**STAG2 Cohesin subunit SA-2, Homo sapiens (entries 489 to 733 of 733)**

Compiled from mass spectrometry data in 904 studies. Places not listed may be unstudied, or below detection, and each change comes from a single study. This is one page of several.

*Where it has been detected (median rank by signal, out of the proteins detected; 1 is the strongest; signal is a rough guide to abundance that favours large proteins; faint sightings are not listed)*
• granulosa cells | rank 3200 of 5200 (2 studies, 2400 to 4000)
• AGS cells | rank 3600 of 6400 (2 studies, 3400 to 3800)
• pancreatic stellate cells | rank 2900 of 4200 (1 study)
• kidney endothelial cells | rank 4200 of 8500 (1 study)
• jejunal mucosa | rank 3600 of 6400 (1 study)
• endothelial cells | rank 3000 of 4300 (1 study)
• high-grade glioma | rank 3100 of 4600 (1 study)
• lung endothelial cells | rank 4200 of 8500 (1 study)
• iPSC-derived cardioids | rank 3100 of 4600 (1 study)
• EGI-1 cells | rank 3500 of 5800 (1 study)
• jejunal enterocytes | rank 3600 of 6200 (1 study)
• liver endothelial cells | rank 4200 of 8400 (1 study)
• jejunal enteroids | rank 3800 of 6700 (1 study)
• NIH:OVCAR-3 cells | rank 3300 of 4900 (1 study)
• iPSC-derived astrocytes | rank 3800 of 6800 (4 studies, 2200 to 4900)
• white matter | rank 3900 of 6900 (1 study)
• stem cell-derived islets | rank 3200 of 4700 (1 study)
• HFF-1 cells (Homo sapiens with Human betaherpesvirus 5) | rank 3400 of 5100 (1 study)
• blastocyst | rank 3600 of 5800 (1 study)
• cardiac endothelial cells | rank 4400 of 8400 (1 study)
• low-grade serous ovarian carcinoma cell lines | rank 3500 of 5500 (1 study)
• SNU-387 cells | rank 3800 of 6300 (2 studies, 3100 to 4500)
• differentiated neural progenitor cells | rank 3700 of 5900 (1 study)
• kidney | rank 3600 of 5400 (2 studies, 2900 to 4200)
• dermal fibroblasts | rank 4000 of 6400 (3 studies, 3300 to 5800)
• A375R cells | rank 3700 of 5600 (1 study)
• VL-17A cells | rank 3900 of 6100 (1 study)
• germinal vesicle oocytes | rank 3900 of 6000 (1 study)
• SKM-1 cells | rank 3900 of 6000 (1 study)
• synovial fibroblasts | rank 3900 of 6000 (1 study)
• endothelial colony forming cells | rank 4700 of 8300 (1 study)
• MD55A3 cells | rank 4500 of 7700 (1 study)
• cholangiocytes | rank 4500 of 7500 (1 study)
• intestinal organoid monolayers (Homo sapiens with microbial community) | rank 4200 of 6300 (1 study)
• placenta barrier model | rank 4400 of 7000 (1 study)
• blood outgrowth endothelial cells | rank 4900 of 8300 (1 study)
• iPSC-derived endothelial cells | rank 4500 of 6700 (1 study)
• thoracic aorta | rank 4700 of 6800 (1 study)
• skin organoid epidermis | rank 4900 of 7100 (1 study)
• IMR-90 cells | rank 5000 of 7500 (1 study)
• microglia | rank 5000 of 7200 (1 study)

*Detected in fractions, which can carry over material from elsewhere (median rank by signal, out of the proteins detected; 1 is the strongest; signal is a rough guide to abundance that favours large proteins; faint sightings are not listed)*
• KBM-7 cells, chromatin | rank 200 of 3200 (1 study)
• HEK293 cells, chromatin | rank 300 of 4500 (1 study)
• pancreatic cancer cell lines, nucleus | rank 240 of 2800 (1 study)
• fibroblasts, nucleus (Homo sapiens with Murine respirovirus) | rank 380 of 6600 (1 study)
• fibroblasts, nucleus | rank 420 of 6600 (1 study)
• HEK293F cells, nucleus | rank 470 of 5100 (1 study)
• RPE1 cells, chromatin | rank 500 of 4600 (1 study)
• Huh7 cells, nucleus | rank 480 of 4200 (1 study)
• naive pluripotent stem cells, chromatin | rank 580 of 5600 (1 study)
• DiFi cells, extracellular nanoparticles | rank 320 of 1300 (1 study)
• HEK293 cells, Sarkosyl-soluble fraction | rank 550 of 3300 (1 study)
• HL-60 cells, nucleus | rank 410 of 1900 (1 study)
• HCT116 cells, nucleus | rank 520 of 2300 (1 study)
• NCI-H358 tumoroids, extracellular matrix extract | rank 550 of 2500 (1 study)
• AMO-1 cells, cell surface | rank 670 of 3300 (2 studies, 660 to 680)
• K562 cells, NP-40-soluble fraction | rank 880 of 5400 (1 study)
• glioblastoma cells, mitochondria-associated membranes | rank 1000 of 7500 (1 study)
• glioblastoma cells, culture medium | rank 580 of 2300 (1 study)
• U2OS cells, microtubule-enriched residue | rank 680 of 2800 (1 study)
• SU-DHL-5 cells, chromatin | rank 820 of 3400 (1 study)
• BEAS-2B cells, nucleus | rank 840 of 3600 (1 study)
• HAP1 cells, nucleus | rank 700 of 2400 (1 study)
• PNT2 cells, membranes | rank 780 of 3000 (1 study)
• HEK293 cells, nucleoplasm | rank 1100 of 4000 (1 study)
• HBEC34-KT cells, culture medium | rank 1200 of 5000 (1 study)
• BLaER1 cells, chromatin | rank 1400 of 4800 (1 study)
• HEK293T cells, microsomes | rank 1700 of 6400 (1 study)

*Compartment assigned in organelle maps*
• chromatin | U2OS cells, CFBE41o- cells, A549 cells
• nucleus | NCI-H1568 cells, NCI-H1975 cells, NCI-H2009 cells, NCI-H727 cells, HEK293 cells, HCT116 cells
• nucleus, including speckles | HCC827 cells, MCF7 cells, NCI-H322 cells, U251 cells

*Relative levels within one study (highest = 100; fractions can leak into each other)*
• Kupffer cells 100, hepatocytes 20, liver sinusoidal endothelial cells 20, hepatic stellate cells 7
• RKO cells 100, induced pluripotent stem cells 67, HT-29 cells 44
• embryoid bodies 100, embryonic stem cells 95, foreskin fibroblasts 57
• embryonic stem cells 100, embryoid bodies 87, foreskin fibroblasts 43
• KOPN-8 cells cell surface 100, BV-173 cells cell surface 74, SEM cells cell surface 65, SUP-B15 cells cell surface 62, down to BEL-1 cells cell surface 17
• RS4;11 cells 100, U-937 cells 90, ME-1 cells 88, SET-2 cells 84, down to KG-1 cells 5
• RPMI-7951 cells 100, SK-MEL-1 cells 96, SH-4 cells 74, A375 cells 68, down to SK-MEL-3 cells 46
• KYSE-270 cells 100, COR-L24 cells 66, TT cells 56, SU.86.86 cells 35
• embryonic stem cells 100, 2102Ep cells 70, foreskin fibroblasts 5
• PNT2 cells membranes 100, SK-BR-3 cells membranes 67, Caco-2 cells membranes 24
• induced pluripotent stem cells 100, iPSC-derived endothelial cells 9, HUVEC 8
• stromal vascular fraction 100, white adipose tissue 69, adipocytes 8
• HEK293T cells 100, HCT116 cells 73, RPE1 cells 54, U2OS cells 47
• PH5CH hepatocytes 100, Hep3B cells 80, SNU-182 cells 62, HuH-1 cells 48, down to Huh7 cells 20
• NCI-H1975 cells 100, K562 cells 92, LPS141 cells 88, Jurkat cells 86, down to SK-MEL-147 cells 39
• Panc 10.05 cells 100, AsPC-1 cells 80, PANC-1 cells 67, MIA PaCa-2 cells 66, down to SW1990 cells 34
• PH5CH cells 100, PH5CM-LTb1 cells 88, Hep3B cells 81, SNU-182 cells 63, down to Huh7 cells 21
• GIN8 cells 100, GIN28 cells 75, GIN31 cells 71, astrocytes 48
• fractions of neural stem cells: nucleus 100, whole 23, cytosol 20
• K562 cells 100, NOMO-1 cells 94, MOLM-16 cells 37
• fractions of HEK293T cells: whole 100, microsomes 55, REEP5-positive ER membrane vesicles 26

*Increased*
• paraquat (100 µM, 24 h) vs untreated, in primary human brain microvascular endothelial cells: 3x (n=3)
• BT-549 triple-negative breast cancer cells vs non-tumorigenic MCF-10A cells, in human BT-549 breast cancer cells vs human MCF-10A breast epithelial cells: 4.1x (n=9)
• MLN4924 vs DMSO in cysteine-free medium, in human HEK293T cells: 1.6x (n=4)
• dengue virus 2 infection vs mock, in empty-vector control cells, in human Huh7.5 hepatoma cells transduced with lentivirus: 1.6x (n=5)
• iPSC 201B7 vs parental dermal fibroblasts, in human induced pluripotent stem cells 201B7 vs human dermal fibroblasts HDF1388 in culture: 5.4x (n=3)
• hypoxia (1% O2, 48 h) then 5-day normoxic recovery vs normoxia at day 25, in iPSC-derived kidney organoids at day 25 of differentiation: 1.8x (n=4)
• hepatocellular carcinoma tumor vs adjacent non-tumor tissue, in liver tissue from patients with hepatocellular carcinoma: 2.2x (n=124)
• doxycycline-induced expanded PABPN1 (Ala16) vs vehicle, in cytosolic fraction of human MB135 myoblasts with inducible PABPN1 Ala16: 2x (n=3)
• 3T3-L1A-derived extracellular vesicles (2 µg/ml, 48 h) vs untreated, in human MCF-7 breast cancer cells: 2.3x (n=9)
• long-term estrogen-deprived (LTED) vs parental, both serum-starved and unstimulated, in human MCF7 breast cancer cells: 2x (n=3)
• tamoxifen-resistant (TAMR) vs parental, both serum-starved and unstimulated, in human MCF7 breast cancer cells: 1.9x (n=3)
• long-term estrogen-deprived (LTED) cells in their own estrogen-free medium vs parental cells in normal medium, in human MCF7 breast cancer cells: 2.1x (n=3)
• tamoxifen-resistant (TAMR) cells with 4-hydroxytamoxifen vs parental cells in normal medium, in human MCF7 breast cancer cells: 2.4x (n=3)
• long-term estrogen deprivation vs parental regular medium, in human MCF7 breast cancer cells: 2.2x (n=3)
• MDA-MB-231 triple-negative breast cancer cells vs non-tumorigenic MCF-10A cells, in human MDA-MB-231 breast cancer cells vs human MCF-10A breast epithelial cells: 2.2x (n=9)
• wild-type COX4I1 cDNA vs empty vector, in mitochondria isolated from COX4I1-knockout human MOLM-13 leukemia cells: 1.4x (n=3)
• 100 nM crenolanib vs DMSO control, in extracellular vesicles secreted by human MOLM-14 acute myeloid leukemia cells: 1.5x (n=3)
• 10 nM crenolanib plus 50 nM HPI-1 vs DMSO control, in extracellular vesicles secreted by human MOLM-14 acute myeloid leukemia cells: 1.4x (n=3)
• day 21 neural stem cells vs day 0 iPSCs, in 3D neural stem cell spheroids derived from human SBAD2 iPSCs by neural induction vs human SBAD2 induced pluripotent stem cells: 1.5x (n=5)
• periprosthetic joint infection vs non-infectious arthroplasty failure, in sonicate fluid from arthroplasty components removed at revision surgery from people: 1.9x (n=24)
• TNF plus cycloheximide (24 h) vs before treatment, in culture supernatant of human THP-1 cells: 4.7x (n=4)
• TNF plus Smac mimetic plus IDN-6556 (7 h) vs untreated, in culture supernatant of human U937 cells: quantified only in necroptosis 7h (n=4)

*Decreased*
• 6 Gy irradiation (48 h) vs untreated, in PBRM1 knockout cells, in human 1BR3-hTERT immortalized fibroblasts: 1.3x (n=2)
• bleomycin (60 ug/mL, 72 h) vs DMSO control, in human A549 lung adenocarcinoma cells: 1.8x (n=5)
• osteogenic induction for 14 days vs growth medium (day 0), mock control cells, in human ASC/TERT1 adipose-derived mesenchymal stem cells carrying an empty vector: 1.5x (n=3)
• osteogenic induction for 14 days vs growth medium (day 0), control shRNA cells, in human ASC/TERT1 adipose-derived mesenchymal stem cells carrying a control shRNA vector: 1.6x (n=3)
• EBV infection (2 days) vs uninfected, in primary B cells isolated from human peripheral blood and cultured: 1.3x (n=3)
• EBV infection (4 days) vs uninfected, in primary B cells isolated from human peripheral blood and cultured: 1.6x (n=3)
• EBV infection (7 days) vs uninfected, in primary B cells isolated from human peripheral blood and cultured: 1.7x (n=3)
• EBV infection (14 days) vs uninfected, in primary B cells isolated from human peripheral blood and cultured: 1.9x (n=3)
• EBV infection (28 days) vs uninfected, in primary B cells isolated from human peripheral blood and cultured: 1.8x (n=3)
• day 70 vs day 0 of differentiation, in human cerebral organoids derived from stem cells: 1.4x (n=4)
• day 120 vs day 0 of differentiation, in human cerebral organoids derived from stem cells: 1.6x (n=4)
• 12 h after BCR stimulation vs before stimulation, in primary chronic lymphocytic leukemia B cells from peripheral blood of patients, cultured ex vivo: 1.5x (n=6)
• 96 h after BCR stimulation vs before stimulation, in primary chronic lymphocytic leukemia B cells from peripheral blood of patients, cultured ex vivo: 1.6x (n=6)
• cortical organoids (IDMA medium) vs undifferentiated iPSCs, in 10-week cortical organoids differentiated from human induced pluripotent stem cells vs human induced pluripotent stem cells (UCLiOO017-A-1 line): 2.1x (n=3)
• cortical organoids (BrainPhys medium) vs undifferentiated iPSCs, in 10-week cortical organoids differentiated from human induced pluripotent stem cells vs human induced pluripotent stem cells (UCLiOO017-A-1 line): 11x (n=3)
• rosiglitazone vs solvent control, in adipocytes differentiated in culture from stromal vascular fraction cells of human subcutaneous adipose tissue: 1.7x (n=7)
• 3D bioreactor vs 2D plate culture, exomeres, in conditioned medium of human DiFi colorectal cancer cells: 2.5x (n=3)
• 3D bioreactor vs 2D plate culture, supermeres, in conditioned medium of human DiFi colorectal cancer cells: 26x (n=3)
• 5 µM FRB56 vs untreated, in patient-derived GNS166 glioma stem cells cultured as adherent neural stem cell cultures: 1.6x (n=4)
• LYSET knockout vs wild type, in lysosomes purified from human HEK293T cells: 2.7x (n=3)
• PHD2 and GSTP1 double knockout vs control, in human HT29 colorectal cancer cells: 1.5x (n=3)
• replicative senescent vs proliferative, in NP-40-insoluble fraction of human IMR90 lung fibroblasts: 1.7x (n=4)
• replicative senescent vs proliferative, both ATP-supplemented, in NP-40-insoluble fraction of human IMR90 lung fibroblasts: 1.6x (n=4)
• Inflachromene (5 days) vs untreated, in proliferative early-passage human IMR90 lung fibroblasts: 3.4x (n=3)
• serum starvation (0.01% FBS, 1 day) vs complete medium, in proliferative early-passage human IMR90 lung fibroblasts: 1.8x (n=3)
• induced hepatocytes vs iPSCs, both control, in induced hepatocytes differentiated from human iPSCs in culture vs human induced pluripotent stem cells: 2x (n=5)
• Ngn2-induced neurons (18 days) vs hiPSCs, in human hiPSC-derived Ngn2-induced neurons vs human hiPSCs: 4.6x (n=2)
• day 8 vs day 0 of neuronal differentiation, in H9 human embryonic stem cells differentiating into induced neurons by NGN2 induction: 1.5x (n=2)
• day 10 vs day 0 of neuronal differentiation, in H9 human embryonic stem cells differentiating into induced neurons by NGN2 induction: 1.4x (n=2)
• 9 days of differentiation vs undifferentiated iPSCs, in human iPSC-derived NGN2-induced glial-free excitatory neurons (igNeurons) differentiated from iPSCs: quantified only in iPSC day 0 (n=3)
• day 7 of neuronal induction vs undifferentiated iPSCs, in human iPSC-derived cells carrying doxycycline-inducible NGN2, cultured feeder-free: 4.4x (n=3)
• day 14 of neuronal induction vs undifferentiated iPSCs, in human iPSC-derived cells carrying doxycycline-inducible NGN2, cultured feeder-free: 3.9x (n=3)
• day 60 vs day 5 of maturation, wild type, in human iPSC-derived cardiomyocytes: 1.9x (n=3)
• iPSC-derived endothelial cells (day 21) vs undifferentiated iPSCs, in human iPSC-derived endothelial cells vs human induced pluripotent stem cells: 9.8x (n=3)
• day 17 of differentiation vs day 0, in human induced pluripotent stem cells differentiated into keratinocytes in culture: 1.7x (n=5)
• day 7 of neuronal differentiation vs undifferentiated iPSCs, in human KOLF2.1J iPSCs differentiated into neurons in culture: 1.7x (n=5)
• day 10 of neuronal differentiation vs undifferentiated iPSCs, in human KOLF2.1J iPSCs differentiated into neurons in culture: 1.9x (n=5)
• day 14 of neuronal differentiation vs undifferentiated iPSCs, in human KOLF2.1J iPSCs differentiated into neurons in culture: 2.6x (n=5)
• day 13 of differentiation vs day 0 iPSCs, in human Ff-I01 iPSCs differentiated into hepatocyte-like cells in 2D culture: 1.8x (n=3)
• day 17 of differentiation vs day 0 iPSCs, in human Ff-I01 iPSCs differentiated into hepatocyte-like cells in 2D culture: 2.4x (n=2)
• day 21 of differentiation vs day 0 iPSCs, in human Ff-I01 iPSCs differentiated into hepatocyte-like cells in 2D culture: 3x (n=3)
• chronic BRAF-inhibitor resistant vs parental, both DMSO-treated, in human K029A melanoma cells: 1.7x (n=3)
• imatinib-resistant ImR vs parental K562, both drug-free, in human K562 chronic myeloid leukemia cells and their imatinib-resistant derivative ImR: 1.4x (n=4)
• 10 nM R1881 vs ethanol vehicle, in human LNCaP cells grown in charcoal-stripped serum medium: 1.5x (n=3)
• palbociclib (7 days) vs DMSO, in serum-containing medium, in human MDA-MB-231 breast cancer cells: 2.3x (n=2)
• palbociclib (7 days) vs DMSO, serum-free medium for the last 24 h, in human MDA-MB-231 breast cancer cells: 2.3x (n=3)
• IGF1 supplementation vs none, day 3 of differentiation, in primary human myotubes differentiated in culture from skeletal muscle myoblasts in serum-free medium: 2x (n=4)
• IGF1 supplementation vs none, day 5 of differentiation, in primary human myotubes differentiated in culture from skeletal muscle myoblasts in serum-free medium: 2.8x (n=4)
• IGF1 supplementation vs none, day 7 of differentiation, in primary human myotubes differentiated in culture from skeletal muscle myoblasts in serum-free medium: 4.3x (n=4)
• IGF1 supplementation vs none, day 8 of differentiation, in primary human myotubes differentiated in culture from skeletal muscle myoblasts in serum-free medium: 2.4x (n=4); this study has 2 more such comparisons
• doxycycline-induced CDS2 knockout vs DMSO vehicle, in human OMM2.5 uveal melanoma cells expressing Cas9 with a doxycycline-inducible CDS2 sgRNA: 1.3x (n=3)
• wheldone (1 µM, 24 h) vs DMSO, in human OV231 ovarian cancer cells: 1.6x (n=3)
• day 18 vs day 0 of neuronal induction, 2D culture, in human ReNcell neural stem cells differentiated into neurons: 1.8x (n=2)
• day 18 vs day 0 of neuronal induction, 3D culture, in human ReNcell neural stem cells differentiated into neurons: 1.5x (n=2)
• differentiated vs undifferentiated, wild type, in human SH-SY5Y neuroblastoma cells: 1.6x (n=3)
• FT671 vs DMSO, undifferentiated, in human SH-SY5Y neuroblastoma cells: 1.6x (n=3)
• differentiation for 10 days vs undifferentiated, wild type, in human SH-SY5Y neuroblastoma cells: 2.5x (n=3)
• day 90 vs day 60, in intact dorsal forebrain-enriched telencephalic organoids grown from human H9 embryonic stem cells: 1.4x (n=3)
• PMA-differentiated M0 macrophages vs undifferentiated THP-1 monocytes, in PMA-differentiated human THP-1 macrophages vs human THP-1 cells: 1.7x (n=3)
• TBXT-inhibiting DARPin D4 vs control DARPin E3_5, both with IGFBP3 knockout, in human UM-Chor1 chordoma cells expressing Cas9: 1.6x (n=3)
• reconditioning with whole blood vs decellularized, in tissue-engineered human veins: 1.3x (n=15)
• aging vs control, in human WI-38 fibroblast cells: 2.9x

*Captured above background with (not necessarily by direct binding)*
• ARNTL pull-down vs IgG, enzalutamide-resistant 42D cells, in RIME pull-downs from human 42D enzalutamide-resistant prostate cancer cells: 3.6x (n=4)
• SRBD1-HA pull-down vs parental cells without HA tag, in anti-HA pull-downs from formaldehyde-crosslinked human HAP1 cells: 2.7x (n=4)
• YFP-STAG2 exon 32 included pull-down vs untransfected mock pull-down, in GFP-TRAP pull-downs from human HCT116 OsTIR cells: quantified only in STAG2 ex32+ (n=3)
• YFP-STAG2 exon 32 deleted pull-down vs untransfected mock pull-down, in GFP-TRAP pull-downs from human HCT116 OsTIR cells: quantified only in STAG2 ex32 delta (n=3)
• alkyne probe ABP816 pull-down vs DMSO, in streptavidin pull-downs of probe-labelled HEK293 cell lysate: quantified only in Probe ABP816 (n=3)
• BmTyr with Cu labeling vs untransfected, in human HEK293T cells, nucleus proximity-labeling samples: 4.9x (n=3)
• Strep-tagged ubiquitin pull-down vs empty beads, in Strep-Tactin pull-downs from human HEK293T whole cell extract: quantified only in Ub wild type (n=3)
• ARL6IP1 homodimer (V1-ARL6IP1/V2-ARL6IP1) pull-down vs Venus control, in GFP-Trap pull-downs from human HEK293T cells transiently expressing split-Venus constructs: 2.3x (n=3)
• ARL6IP1-FAM134B heterodimer (V1-ARL6IP1/V2-FAM134B) pull-down vs Venus control, in GFP-Trap pull-downs from human HEK293T cells transiently expressing split-Venus constructs: 4.1x (n=3)
• FAM134C homodimer pull-down vs Venus fragments alone, in anti-GFP pull-downs from human HEK293T cells transiently expressing split-Venus fragments: quantified only in FAM134C homodimer (n=3)
• FAM134B BiCAP pull-down vs control vector pull-down, in anti-GFP BiCAP pull-downs from human HEK293T cells co-expressing V1 and V2 constructs: 2.9x (n=3)
• FAM134B BiCAP pull-down vs control vector pull-down, both with Torin 1, in anti-GFP BiCAP pull-downs from human HEK293T cells co-expressing V1 and V2 constructs: 3.9x (n=3)
• MAFG miniTurbo pull-down (DMSO) vs NLS-miniTurbo control, in streptavidin pull-downs of biotinylated proteins from human HEK293T cells expressing miniTurbo fusions: 65x (n=2)
• APEX2-lamin A fusion vs free APEX2, in streptavidin pull-downs of biotinylated proteins from live human HEK293T cells expressing APEX2 constructs: 2.3x (n=4)
• C/EBPα p42-BirA vs BirA alone, in neutravidin pull-downs of biotinylated proteins from human NB4 cells expressing BirA ligase: 4.2x (n=8)
• C/EBPα p30-BirA vs BirA alone, in neutravidin pull-downs of biotinylated proteins from human NB4 cells expressing BirA ligase: 2.8x (n=4)
• surface biotinylation pull-down vs non-biotinylated control, in KMT2A-rearranged B-cell precursor acute lymphoblastic leukemia patient-derived xenograft cells isolated from spleens of NSG mice: quantified only in Biotinylated (n=11)
• TurboID-TRIM52 pull-down vs TurboID-EGFP pull-down, both with epoxomicin, in streptavidin pull-downs of biotinylated proteins from human RKO cells expressing TurboID-TRIM52 vs streptavidin pull-downs of biotinylated proteins from human RKO cells expressing TurboID-EGFP: 3.9x (n=3)
• UVC-irradiated EdU-labelled vs non-irradiated EdU-labelled, in anti-EdU/streptavidin pull-downs of repaired chromatin from hTert-immortalised human skin fibroblasts: 3x (n=3)
• UVC-irradiated EdU-labelled vs UVC-irradiated unlabelled, in anti-EdU/streptavidin pull-downs of repaired chromatin from hTert-immortalised human skin fibroblasts: 3x (n=3)
• CDK11 pull-down vs rabbit IgG, OTS964-treated cells, in pull-downs from nuclear and chromatin lysates of human THP-1 cells: quantified only in CDK11 OTS964 (n=3)
• YFP-PML pull-down vs wild-type control pull-down, both untreated, in anti-GFP nanobody pull-downs from nuclear extracts of human U2OS cells: 2.2x (n=4)
• YFP-PML pull-down vs wild-type control pull-down, both treated with 1 uM arsenic for 2 h, in anti-GFP nanobody pull-downs from nuclear extracts of human U2OS cells: 3.6x (n=4)
• TurboID-Δ40p53α pull-down vs TurboID alone, in streptavidin pull-downs from human U2OS Flp-In T-REx cells expressing TurboID fusions, induced with tetracycline for 24 h: 4.5x (n=3)
• H3K9me3-targeted ProtA-Turbo vs IgG-targeted control, in streptavidin pull-downs after antibody-targeted ProtA-Turbo biotinylation in human U937 cells: 2.3x (n=3)
• SUMO2/3 pull-down vs IgG control pull-down, vehicle-treated, in RIME chromatin pull-downs from human VCaP cells: quantified only in SUMO DMSO vehicle (n=3)

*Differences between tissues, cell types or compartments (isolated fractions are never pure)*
• embryonal carcinoma cells vs foreskin fibroblasts, in Homo sapiens: 15x higher (n=3)
• primary adipocytes vs stromal vascular fraction, in Homo sapiens: 10x lower (n=7)
• blood outgrowth endothelial cells vs umbilical vein endothelial cells, both untreated, in Homo sapiens: 2.4x lower (n=3)
• cancer-associated fibroblasts vs cancer cell lines, in Homo sapiens: 2.7x lower (n=3)
• nucleus vs cytosol, resting cells, in Homo sapiens CD4+ T cells: 2.5x higher (n=3)
• isolated cerebral vessels vs bulk cortical tissue, in cortical brain tissue of healthy adult humans: 4.6x higher (n=4)
• nucleus vs cytoplasm in mock-infected cells, in Homo sapiens cultured cells: 43x higher (n=4)
• exomeres vs extracellular vesicle pellet, 2D culture, in conditioned medium of human DiFi colorectal cancer cells: 11x higher (n=3)
• supermeres vs extracellular vesicle pellet, 2D culture, in conditioned medium of human DiFi colorectal cancer cells: 11x higher (n=3)
• embryonic stem cells vs foreskin fibroblasts, in Homo sapiens: 18x higher (n=3)
• foreskin fibroblasts vs H9 embryonic stem cells, in Homo sapiens: 1.7x lower (n=3)
• foreskin fibroblasts vs HS980 embryonic stem cells, in Homo sapiens: 2.3x lower (n=3)
• nuclear vs cytoplasmic fraction, mock-infected, in Homo sapiens foreskin fibroblasts: 12x higher (n=3)
• nuclear fraction vs cytoplasmic fraction, in Homo sapiens HEK293F cells: 16x higher (n=4)
• microsomes vs cell lysate, in human HEK293T cells expressing cleavable epitope-tagged REEP5: 1.8x lower (n=3)
• microsomes vs cell lysate, in human HEK293T cells expressing cleavable epitope-tagged SEC61b: 1.6x lower (n=3)
• HepG2 cells vs PH5CH hepatocytes, in Homo sapiens: 2.3x lower (n=3)
• HT-29 cells vs iPSCs, in Homo sapiens: 1.5x lower (n=3)
• HUVECs vs iPSCs, in Homo sapiens: 8.7x lower (n=3)
• neurites vs somata, wild-type ZNF804A, in Homo sapiens iPSC-derived cortical neurons: 2.2x lower (n=5)
• CD44-negative GLAST-negative oligodendrocyte-like cells vs CD44-positive GLAST-positive astrocyte-like cells, in sorted cells of the IDH1-mutant astrocytoma-derived line LGG275 after growth factor withdrawal: 1.9x higher (n=3)
• nucleus vs whole cell input, in human neural stem cells: 4x higher (n=4)
• nucleus vs cytosol, in human neural stem cells: 5x higher (n=4)
• hSYN1::dTomato+ neurons vs SOX2::EGFP+ progenitors at day 40, in Homo sapiens: 1.6x lower (n=3)
• hSYN1::dTomato+ neurons vs SOX2::EGFP+ progenitors at day 60, in Homo sapiens: 1.6x lower (n=3)
• hSYN1::dTomato+ neurons vs SOX2::EGFP+ progenitors at day 90, in Homo sapiens: 1.7x lower (n=3)
• hSYN1::dTomato+ neurons vs SOX2::EGFP+ progenitors at day 120, in Homo sapiens: 1.6x lower (n=3)
• RKO cells vs iPSCs, in Homo sapiens: 1.5x higher (n=3)

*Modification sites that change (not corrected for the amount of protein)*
• S1061 phosphorylation (Q8N3U4): 10% serum (10 min) vs untreated, in human cardiac myocytes (HCM) in culture: 1.6x lower (n=4)
• S1061 phosphorylation (Q8N3U4): DYRK1B-SFB overexpression (doxycycline, 36 h) vs DYRK1B control line, in human RPE1 epithelial cells: 1.5x lower (n=2)
• S1061 phosphorylation (Q8N3U4): DYRK1A(WT)-SFB overexpression vs parental, in human RPE-1 retinal pigment epithelial cells: 1.6x lower (n=4)
• S1064 phosphorylation (Q8N3U4): DYRK1A(WT)-SFB overexpression vs parental, in human RPE-1 retinal pigment epithelial cells: 1.5x lower (n=4)
• T1109 phosphorylation (Q8N3U4): 10% serum (10 min) vs untreated, in human HaCaT cells: 5.7x lower (n=4)
• T1109 phosphorylation (Q8N3U4): LB-100 (4 µM, 12 h) vs untreated, in human SW-480 colorectal adenocarcinoma cells: 2.1x higher (n=4)
• T1112 phosphorylation (Q8N3U4): HBSS starvation (1 h) vs fed DMEM, in human A549 cells: 2.2x higher (n=6)
• T1112 phosphorylation (Q8N3U4): 10% serum (10 min) vs untreated, in human BT-474 cells: 1.6x higher (n=4)
• T1112 phosphorylation (Q8N3U4): 10% serum (10 min) vs untreated, in human cardiac myocytes (HCM) in culture: 1.6x higher (n=4)
• T1112 phosphorylation (Q8N3U4): 10% serum (10 min) vs untreated, in human DLD-1 cells: 2.7x higher (n=4)
• T1112 phosphorylation (Q8N3U4): 10% serum (10 min) vs untreated, in human HaCaT cells: 2.2x higher (n=4)
• T1112 phosphorylation (Q8N3U4): LB-100 (4 µM, 12 h) vs untreated, in human SW-480 colorectal adenocarcinoma cells: 2.7x higher (n=4)
• T1118 phosphorylation (Q8N3U4): 10% serum (10 min) vs untreated, in human BT-474 cells: 1.7x higher (n=4)
• T9 and/or S17 and/or S23 phosphorylation (Q8N3U4): 2 µM rosiglitazone vs solvent control, in differentiated human SGBS adipocytes at day 12: 1.7x higher (n=4)
• T9 and/or S17 and/or S23 phosphorylation (Q8N3U4): differentiated adipocytes (solvent) vs preadipocytes, in differentiated human SGBS adipocytes at day 12 vs human SGBS preadipocytes: quantified only in solvent (n=4)